**rwdd – RWD domain-containing 4, Danio rerio [F1QK30]**

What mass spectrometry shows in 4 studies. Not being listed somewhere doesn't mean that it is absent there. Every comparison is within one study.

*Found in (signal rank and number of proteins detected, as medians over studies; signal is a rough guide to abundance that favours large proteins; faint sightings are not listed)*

liver; #2500 of 5200 (1 study)
embryo; #2300 of 3800 (1 study)
PAC2 cells; #4100 of 6400 (1 study)
larval trunk; #4000 of 5700 (1 study)